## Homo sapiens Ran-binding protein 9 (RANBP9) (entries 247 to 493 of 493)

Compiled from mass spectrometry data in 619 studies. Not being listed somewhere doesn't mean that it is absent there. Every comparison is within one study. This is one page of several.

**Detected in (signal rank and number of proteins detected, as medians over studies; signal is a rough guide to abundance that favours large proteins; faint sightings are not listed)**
Huh7 cells (Homo sapiens with Severe acute respiratory syndrome coronavirus 2) — #3700 of 7600 (1 study)
induced pluripotent stem cells — #3700 of 7800 (13 studies, middle half 3600 to 3800)
pancreatic cancer cells — #3600 of 7000 (2 studies, 3400 to 3700)
CD34+ hematopoietic stem/progenitor cells — #3500 of 7000 (1 study)
MUTZ-3 cells — #2700 of 4200 (1 study)
substantia nigra — #3100 of 5200 (1 study)
iPSC-derived astrocytes — #3500 of 6900 (2 studies, 2700 to 4400)
foreskin fibroblasts — #3600 of 7200 (1 study)
monocytes — #2700 of 3900 (1 study)
HFFF-TERT fibroblasts (Homo sapiens with Human betaherpesvirus 5) — #3600 of 7000 (2 studies)
iPSC-derived neurons — #3500 of 6800 (6 studies, 2300 to 4300)
SH-SY5Y cells — #3800 of 8000 (10 studies, middle half 3600 to 4300)
brain endothelial cells — #4000 of 8500 (1 study)
A549-hACE2 cells (Homo sapiens with Severe acute respiratory syndrome coronavirus 2) — #3500 of 6700 (1 study)
MEL202 R625G-DEG cells — #3800 of 7900 (1 study)
luminal progenitor cells — #3300 of 5800 (1 study)
HCC1937 cells — #2800 of 4100 (1 study)
AMO-1 cells — #3100 of 5300 (1 study)
NCI-H1568 cells — #3700 of 7200 (1 study)
THP-1 macrophages — #3200 of 5500 (5 studies, 2200 to 3800)
HCT-15 cells — #3300 of 5900 (2 studies, 2700 to 4000)
fibroblasts — #3700 of 7300 (3 studies, 3200 to 4500)
cervical squamous cell carcinoma cells — #3500 of 6300 (1 study)
acute myeloid leukemia cells — #2900 of 4300 (1 study)
Huh7 cells — #3700 of 7400 (9 studies, middle half 3000 to 4100)
A673 cells — #3400 of 5900 (2 studies, 2500 to 4300)
cancer-associated fibroblasts — #3600 of 6700 (2 studies, 3300 to 3900)
renal proximal tubular epithelial cells (Homo sapiens with BK polyomavirus) — #3800 of 7500 (1 study)
dermal microvascular endothelial cells — #3600 of 6700 (2 studies)
iPSC-derived midbrain progenitor cells — #3600 of 6700 (1 study)
monocyte-derived macrophages — #3400 of 5800 (3 studies, 3100 to 3800)
HEK293A cells — #2900 of 4400 (1 study)
sperm — #3100 of 5000 (3 studies, 2700 to 4600)
brain organoids (Homo sapiens with Oropouche virus) — #3200 of 5200 (1 study)
aortic endothelial cells — #4100 of 8600 (1 study)
A549-hACE2 cells — #3700 of 6700 (1 study)
MRC-5 cells (Homo sapiens with Simian adenovirus Y25 with Severe acute respiratory syndrome coronavirus 2) — #3400 of 5900 (1 study)
BLM cells — #3900 of 7700 (1 study)
HFFF-TERT fibroblasts (Homo sapiens with Vaccinia virus) — #3700 of 6900 (2 studies, 3500 to 3900)
HAP1 cells — #3800 of 7100 (9 studies, middle half 3300 to 4100)
MAST109 cells — #4200 of 8700 (1 study)
HUVEC — #4100 of 8500 (3 studies, 4000 to 4600)
NT2-D1 cells — #3100 of 4800 (1 study)
HFFF-TERT fibroblasts — #3700 of 6900 (2 studies, 3500 to 3900)
iPSC-derived dopaminergic neurons — #4200 of 8800 (1 study)
medulloblastoma — #4000 of 7700 (2 studies, 3400 to 4600)
T24 cells — #4000 of 7700 (2 studies, 3700 to 4300)
breast tumor — #3100 of 4900 (1 study)
cardiac organoids — #3700 of 6600 (1 study)
iPSC-derived microglia — #3700 of 6700 (2 studies, 2900 to 4500)
embryonic stem cells — #4100 of 8100 (4 studies, 3600 to 5700)
differentiated neural progenitor cells — #3500 of 5900 (1 study)
A375 cells — #3600 of 6200 (9 studies, middle half 3200 to 3700)
BT-20 cells — #4100 of 8100 (1 study)
liver endothelial cells — #4200 of 8400 (1 study)
neural progenitor cells — #3900 of 7300 (3 studies, 2900 to 4000)
tonsil — #3200 of 5000 (1 study)
HT-1080 cells — #4200 of 8500 (2 studies, 3900 to 4600)
tumor pericytes — #3400 of 5600 (1 study)
NIH:OVCAR-3 cells — #3200 of 4900 (1 study)
peripheral blood leukemia cells — #3500 of 5700 (2 studies, 3400 to 3500)
U2OS cells — #4000 of 7400 (9 studies, middle half 3700 to 4200)
trophoblast stem cells — #3300 of 5200 (2 studies, 2900 to 3700)
LNCaP cells — #3600 of 6300 (4 studies, 2500 to 4500)
IGROV1 cells — #3300 of 5200 (1 study)
Caco-2 cells (Homo sapiens with Severe acute respiratory syndrome coronavirus 2) — #3600 of 6100 (2 studies, 3100 to 4100)
kidney endothelial cells — #4300 of 8500 (1 study)
H4 cells — #3300 of 5100 (1 study)
BE(2)-C cells — #4000 of 7400 (1 study)
iPSC-derived neuronal cells — #4100 of 7600 (1 study)
lung endothelial cells — #4300 of 8500 (1 study)
GSC456 glioblastoma stem cells — #3900 of 7000 (1 study)
pleura — #3500 of 5500 (1 study)
N/TERT-1 keratinocytes — #3900 of 6900 (1 study)
HFF-1 cells (Homo sapiens with Human betaherpesvirus 5) — #3300 of 5100 (1 study)
leukemic stem/progenitor cells — #4100 of 7800 (1 study)
patient-derived tumoroids — #3800 of 6600 (1 study)
gastric cancer cell lines — #4000 of 7500 (1 study)
memory T cells — #3500 of 5500 (1 study)
valve interstitial cells — #4100 of 7600 (1 study)
LM2 cells — #4000 of 7400 (1 study)
SW620 cells — #3900 of 6800 (3 studies, 3400 to 4300)
HaCaT cells — #4500 of 9000 (2 studies, 4100 to 4800)
A375R cells — #3600 of 5600 (1 study)
LNCaP AI cells — #3900 of 6700 (1 study)
choroid plexus organoids — #3800 of 6300 (1 study)
lung adenocarcinoma cells — #4000 of 7100 (2 studies, 2900 to 5100)
Mast97 cells — #4400 of 8700 (1 study)
SK-N-SH cells (Homo sapiens with Severe acute respiratory syndrome coronavirus 2) — #3200 of 4600 (1 study)
HFF-1 cells — #4000 of 7200 (2 studies, 3400 to 4700)
SW480 cells — #4200 of 7900 (5 studies, 1300 to 5000)
MRC-5 cells — #3700 of 5900 (1 study)
KCNR cells — #4500 of 8700 (1 study)
OVSAHO cells — #3400 of 5000 (1 study)
induced hepatocytes — #3700 of 5900 (1 study)
MIA PaCa-2 cells — #3900 of 6500 (6 studies, 3400 to 4000)
HCCLM3 cells — #3700 of 5800 (1 study)
LS1034 cells — #4300 of 7900 (1 study)
PNT1A cells — #3500 of 5300 (1 study)
microglia — #4100 of 7200 (1 study)
1BR3-hTERT cells — #4100 of 7400 (1 study)
kidney tubular epithelial cells — #4600 of 9200 (1 study)
colorectal cancer organoids — #3900 of 6400 (1 study)
blood outgrowth endothelial cells — #4400 of 8300 (1 study)
bronchial epithelial cells — #3600 of 5500 (1 study)
HEL cells — #3600 of 5500 (1 study)
prostate cancer cells — #4400 of 8400 (2 studies, 4200 to 4700)
naive T cells — #3600 of 5400 (1 study)
SD-1 cells — #3700 of 5700 (1 study)
A549 cells — #4300 of 7700 (12 studies, middle half 3300 to 4700)
MCF10A cells — #4200 of 7200 (5 studies, 3000 to 4800)
2-cell embryo — #3800 of 6100 (1 study)
pancreatic tumor — #4500 of 8200 (2 studies, 4400 to 4500)
brain — #3900 of 6300 (1 study)
iPSC-derived cardiomyocytes — #3900 of 6400 (4 studies, 3300 to 4500)
gingival fibroblasts (Homo sapiens with Human alphaherpesvirus 1) — #3600 of 5200 (1 study)
peripheral blood mononuclear cells — #3900 of 6100 (4 studies, 3100 to 4200)
CD4+ CAR-T cells — #3600 of 5100 (1 study)
mesangial cells — #4100 of 6800 (1 study)
cardiac endothelial cells — #4600 of 8400 (1 study)
cancer cell lines — #4200 of 6900 (2 studies, 4000 to 4400)
bronchial epithelial cells (Homo sapiens with Severe acute respiratory syndrome-related coronavirus) — #3700 of 5400 (1 study)
Huh7 cells (Homo sapiens with SARS coronavirus) — #4100 of 6500 (1 study)
OE33 cells — #3700 of 5500 (1 study)
bronchial epithelial cells (Homo sapiens with Severe acute respiratory syndrome coronavirus 2) — #3700 of 5400 (1 study)
medulloblastoma tumor — #4600 of 8300 (1 study)
A549 cells (Homo sapiens with Influenza A virus) — #4800 of 8800 (2 studies, 4400 to 5200)
MCF7 and T47D cells — #4400 of 7400 (1 study)
iPSC-derived endothelial cells — #4200 of 6700 (1 study)
ovarian tumor — #4700 of 8100 (2 studies, 4400 to 5000)
SW1463 cells — #4900 of 8600 (1 study)
umbilical vein endothelial cells — #4200 of 6500 (1 study)
kidney tubulointerstitium — #4300 of 6800 (1 study)
breast — #4000 of 5900 (1 study)
GP2d cells — #4300 of 6700 (1 study)
fibroblasts (Homo sapiens with Murine respirovirus) — #4500 of 7300 (1 study)
U-937 cells — #4200 of 6400 (3 studies, 3600 to 4700)
pericytes (Homo sapiens with Severe acute respiratory syndrome coronavirus 2) — #4300 of 6500 (1 study)
midbrain organoids — #4200 of 6300 (1 study)
ARPE-19 cells — #4900 of 8300 (1 study)
Calu-3 cells (Homo sapiens with Severe acute respiratory syndrome coronavirus 2) — #4600 of 7500 (2 studies, 4500 to 4800)
SEM cells — #4900 of 8100 (1 study)
ovarian clear cell carcinoma cells — #4200 of 6100 (1 study)
IMR-90 cells — #4700 of 7500 (1 study)
lung tumor — #4500 of 6800 (2 studies, 4200 to 4800)
mobilized peripheral blood CD34+ cells — #5000 of 8300 (1 study)
Huh7 cells (Homo sapiens with MERS coronavirus) — #4500 of 6900 (1 study)
iPSC-derived neural cells — #5000 of 8300 (1 study)
lung — #5500 of 9800 (2 studies, 4900 to 6000)
TEX cells — #4500 of 6800 (1 study)
Calu-3 cells — #4800 of 7400 (2 studies, 4700 to 4900)
HMy2.C1R cells — #4900 of 7700 (1 study)
iPSC-derived retinal pigment epithelium — #4900 of 7600 (1 study)
metastatic pancreatic ductal adenocarcinoma tumor — #4700 of 7000 (1 study)
placenta barrier model — #4900 of 7200 (1 study)
synovial membrane — #4800 of 7000 (1 study)
iPSC-derived cardiac cells — #4800 of 6800 (1 study)
A-498 cells — #5100 of 7400 (1 study)
cultured cancer cells — #5500 of 8300 (1 study)
endothelial colony forming cells — #5600 of 8300 (1 study)
colorectal tumor — #6400 of 10000 (1 study)
head and neck squamous cell carcinoma tumor — #6200 of 9200 (1 study)

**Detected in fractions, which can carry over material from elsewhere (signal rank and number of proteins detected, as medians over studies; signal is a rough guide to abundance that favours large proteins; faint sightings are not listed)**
K562 cells, NP-40-soluble fraction — #1100 of 5400 (1 study)

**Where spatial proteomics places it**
cytosol — U2OS cells, HEK293 cells
actin cytoskeleton, cytosol — HEK293 cells
endoplasmic reticulum (UniProt gives cytoplasm and nucleus) — iNeurons

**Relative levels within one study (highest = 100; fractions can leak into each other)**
MOLM-13 cells 100, KG-1 cells 93, RS4;11 cells 71, KG-1a cells 67, down to SD-1 cells 20
COR-L24 cells 100, TT cells 64, SU.86.86 cells 52, KYSE-270 cells 40
HepG2 cells 100, HLF cells 56, SNU-387 cells 52, PH5CH hepatocytes 48, down to HuH-1 cells 17
K562 cells 100, LPS141 cells 80, Jurkat cells 73, NCI-H2030 cells 69, down to A431 cells 49
Panc 10.05 cells 100, PANC-1 cells 64, HPAC cells 58, SW1990 cells 45, down to AsPC-1 cells 10
HepG2 cells 100, HLF cells 56, SNU-387 cells 52, PH5CH cells 48, down to HuH-1 cells 18
fractions of neural stem cells: cytosol 100, whole 72, nucleus 33
fractions of MDA-MB-231 cells: small extracellular vesicles 100, blebbisomes 52, motile vesicles 40, large extracellular vesicles 30

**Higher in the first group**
cortical organoids (IDMA medium) vs undifferentiated iPSCs, in 10-week cortical organoids differentiated from human induced pluripotent stem cells vs human induced pluripotent stem cells (UCLiOO017-A-1 line): 1.5x (n=3)
day 1 vs day 0 of neuronal differentiation, in H9 human embryonic stem cells differentiating into induced neurons by NGN2 induction: 1.6x (n=2)
day 2 vs day 0 of neuronal differentiation, in H9 human embryonic stem cells differentiating into induced neurons by NGN2 induction: 1.7x (n=2)
day 4 vs day 0 of neuronal differentiation, in H9 human embryonic stem cells differentiating into induced neurons by NGN2 induction: 1.4x (n=2)
day 6 vs day 0 of neuronal differentiation, in H9 human embryonic stem cells differentiating into induced neurons by NGN2 induction: 1.4x (n=2); this study has 3 more such comparisons
JC polyomavirus infection (day 21) vs mock infection, in small extracellular vesicles from the supernatant of human iPSC-derived astrocytes: 2x (n=4)
JC polyomavirus infection (day 28) vs mock infection, in small extracellular vesicles from the supernatant of human iPSC-derived astrocytes: 1.9x (n=4)
activation for 18 h vs unstimulated, in human Jurkat T cells: 1.5x (n=3)
hepatocellular carcinoma tumor vs adjacent non-tumor tissue, in liver tissue from patients with hepatocellular carcinoma: 2.4x (n=124)
5 uM brequinar (7 days) vs DMSO, in human PaTu-8902 pancreatic cancer cells: 1.9x (n=3)
12 h after enzymatic dissociation vs undissociated monolayer, in human induced pluripotent stem cell-derived retinal pigment epithelium monolayers: 1.4x (n=3)
retinoic acid (7 days) vs vehicle, in human SH-SY5Y neuroblastoma cells: 1.7x (n=3)
differentiated vs undifferentiated, wild type, in human SH-SY5Y neuroblastoma cells: 1.9x (n=3)

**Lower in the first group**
NS1 G184R vs NS1 G184 virus (dsRNA-binding mutant, F103/M106 background), in human A549 cells: quantified only in dsRBD mutant FM G184 (n=6)
DZNep vs vehicle, mock-infected, in human A549-ACE2 cells: quantified only in mock vehicle (n=4)
active eosinophilic esophagitis vs controls without active disease, in esophageal biopsies from people: 2.1x (n=15)
doxycycline-induced EWSR1-FLI1 knockdown vs untreated, in human EW-22 Ewing sarcoma cells with doxycycline-inducible EWSR1-FLI1 shRNA: 1.5x (n=3)
Torin2 (24 h) vs DMSO, in human HMC3 microglial cells: 1.7x (n=3)
Torin vs untreated, in quintuple ER-phagy receptor knockout, in day-12 induced neurons derived from human H9 embryonic stem cells: 1.3x (n=3)
day 60 vs day 5 of maturation, cTnC D65A mutant, in human iPSC-derived cardiomyocytes: 5.4x (n=3)
day 4 of differentiation vs day 0 iPSCs, in human Ff-I01 iPSCs differentiated into hepatocyte-like cells in 2D culture: 1.5x (n=2)
day 7 of differentiation vs day 0 iPSCs, in human Ff-I01 iPSCs differentiated into hepatocyte-like cells in 2D culture: 1.3x (n=3)
day 13 of differentiation vs day 0 iPSCs, in human Ff-I01 iPSCs differentiated into hepatocyte-like cells in 2D culture: 1.4x (n=3)
day 17 of differentiation vs day 0 iPSCs, in human Ff-I01 iPSCs differentiated into hepatocyte-like cells in 2D culture: 1.9x (n=2)
day 21 of differentiation vs day 0 iPSCs, in human Ff-I01 iPSCs differentiated into hepatocyte-like cells in 2D culture: 1.7x (n=3)
chronic BRAF-inhibitor resistant vs parental, both DMSO-treated, in human K029A melanoma cells: 1.8x (n=3)
LNCaP prostate cancer cells vs benign RWPE-1 cells, both in MEM, in human LNCaP prostate cancer cells vs human RWPE-1 benign prostate epithelial cells: 2x (n=3)
doxycycline-induced CDS2 knockout vs DMSO vehicle, in human OMM2.5 uveal melanoma cells expressing Cas9 with a doxycycline-inducible CDS2 sgRNA: 1.4x (n=3)
day 59 duct-like organoids vs day 13 pancreatic progenitors, in pancreatic cells differentiated in vitro from human embryonic stem cell line HUES8: 1.4x (n=3)
doxycycline-induced EWSR1-FLI1 knockdown vs untreated, in human RD-ES Ewing sarcoma cells with doxycycline-inducible EWSR1-FLI1 shRNA: 1.6x (n=3)
day 3 vs day 0 of neuronal induction, 2D culture, in human ReNcell neural stem cells differentiated into neurons: 1.4x (n=2)
day 8 vs day 0 of neuronal induction, 2D culture, in human ReNcell neural stem cells differentiated into neurons: 1.4x (n=2)
FT671 vs DMSO, undifferentiated, in human SH-SY5Y neuroblastoma cells: 1.5x (n=3)
differentiation for 10 days vs undifferentiated, wild type, in human SH-SY5Y neuroblastoma cells: 1.6x (n=3)
reconditioning with whole blood vs decellularized, in tissue-engineered human veins: 1.3x (n=15)
aging vs control, in human WI-38 fibroblast cells: 1.4x

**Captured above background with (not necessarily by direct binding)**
IL-12alpha co-IP vs empty vector, both UV-irradiated, in co-immunoprecipitates from transfected human cells: 200x (n=3)
IL-23alpha co-IP vs empty vector, both UV-irradiated, in co-immunoprecipitates from transfected human cells: 18x (n=3)
RPN11-tag pull-down vs untagged wild-type control, both crosslinked, in streptavidin pull-downs from human HCT116 cells: 7.1x (n=2)
ubiquitin bait vs empty beads, in affinity enrichments from human HEK293 cell extracts: 18x (n=3)
pS65-ubiquitin bait vs empty beads, in affinity enrichments from human HEK293 cell extracts: 12x (n=3)
non-hydrolyzable pS65-ubiquitin bait vs empty beads, in affinity enrichments from human HEK293 cell extracts: 14x (n=3)
nsp1-BioID2 pull-down vs BioID2-HA control pull-down, in streptavidin pull-downs of biotinylated proteins from human HEK293 cells expressing BioID2 fusions: quantified only in nsp1-BioID2 (n=2)
3xFLAG-UBE2H WT pull-down vs mock, in anti-FLAG pull-downs from human HEK293 cells: 150x (n=3)
ubiquitin pull-down vs empty beads, in Strep-Tactin pull-downs from human HEK293T cell lysate: 1400x (n=3)
Strep-tagged ubiquitin pull-down vs empty beads, in Strep-Tactin pull-downs from human HEK293T whole cell extract: 120x (n=3)
LCA5 pull-down vs RAF1 control pull-down, in Cas9 control cells, in Strep/FLAG-tag pull-downs from human HEK293T cells: 34x (n=4)
LCA5 pull-down vs RAF1 control pull-down, in TTC30B knockout cells, in Strep/FLAG-tag pull-downs from human HEK293T cells: 35x (n=4)
LCA5 pull-down vs RAF1 control pull-down, in TTC30A/B double knockout cells, in Strep/FLAG-tag pull-downs from human HEK293T cells: 30x (n=4)
HA-FBXO31(ΔF-box, D334N) pull-down vs no-bait control, untreated cells, in anti-HA pull-downs from FBXO31-knockout human HEK293T cells expressing HA-FBXO31(ΔF-box, D334N) vs FBXO31-knockout human HEK293T cells without HA-tagged bait, anti-HA pull-downs: quantified only in D334N IP (n=3)
HA-PRRC2B long pull-down vs HA-mCherry control, in anti-HA pull-downs from human HEK293T cells transiently expressing HA-tagged proteins: quantified only in PRRC2B long (n=4)
EV RNA-tagged pull-down vs control, 3 h co-incubation, in RNA-binding protein pull-downs from human Jurkat T cells co-incubated with EVs from RBE cells: quantified only in EV RNA 3 h (n=3)
EV RNA-tagged pull-down vs control, 5 h co-incubation, in RNA-binding protein pull-downs from human Jurkat T cells co-incubated with EVs from RBE cells: quantified only in EV RNA 5 h (n=3)
CXXC1 pull-down vs IgG control, in anti-IgG, anti-CXXC1 and anti-SETD1 immunoprecipitations from human multiple myeloma cells: 6.8x (n=4)
FLAG-CT45 pull-down vs FLAG alone, in anti-FLAG pull-downs from human OVCAR5 cells: 2.2x (n=3)
CDK11 pull-down vs rabbit IgG, DMSO-treated cells, in pull-downs from nuclear and chromatin lysates of human THP-1 cells: quantified only in CDK11 DMSO (n=3)
CDK11 pull-down vs rabbit IgG, OTS964-treated cells, in pull-downs from nuclear and chromatin lysates of human THP-1 cells: quantified only in CDK11 OTS964 (n=3)

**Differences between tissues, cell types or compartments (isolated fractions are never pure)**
nuclear vs cytoplasmic fraction, mock-infected, in Homo sapiens foreskin fibroblasts: 4.3x higher (n=3)
microsomes vs cell lysate, in human HEK293T cells expressing cleavable epitope-tagged REEP5: 1.4x higher (n=3)
HepG2 cells vs PH5CH hepatocytes, in Homo sapiens: 2x higher (n=3)
HT-29 cells vs iPSCs, in Homo sapiens: 1.4x higher (n=3)
hiPS cells vs HEK293 cells, both carrying inducible KRAB-dCas9, in Homo sapiens: 2.4x lower (n=3)
KURAMOCHI vs OVSAHO cells, in Homo sapiens: 1.5x higher (n=6)
MoVes vs small EVs, in extracellular vesicles from human MDA-MB-231 breast cancer cells: 2.4x lower (n=3)
nucleus vs whole cell input, in human neural stem cells: 2x lower (n=4)
nucleus vs cytosol, in human neural stem cells: 2.8x lower (n=4)

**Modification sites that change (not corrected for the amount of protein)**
S467 phosphorylation (Q96S59): MRTX1257 (24 h) vs DMSO, in human SW837 colorectal cancer cells: 1.9x lower (n=4)
S473 phosphorylation (Q96S59): okadaic acid vs untreated, in human retinal pigment epithelial cells: 1.5x higher (n=3)
S483 phosphorylation (Q96S59): 10% serum (10 min) vs untreated, in human MIA PaCa-2 cells: 9.6x lower (n=4)
S483 phosphorylation (Q96S59): cisplatin for 24 h vs untreated, V5 control cells, in human OVCAR5 ovarian cancer cells: 2.9x higher (n=4)
S483 phosphorylation (Q96S59): cisplatin for 24 h vs untreated, V5-CT45 cells, in human OVCAR5 ovarian cancer cells: 3.2x higher (n=4)
S487 phosphorylation (Q96S59): 10% serum (10 min) vs untreated, in human ML-1 cells: 22x lower (n=4)
S487 phosphorylation (Q96S59): cisplatin for 24 h vs untreated, V5 control cells, in human OVCAR5 ovarian cancer cells: 3.2x higher (n=4)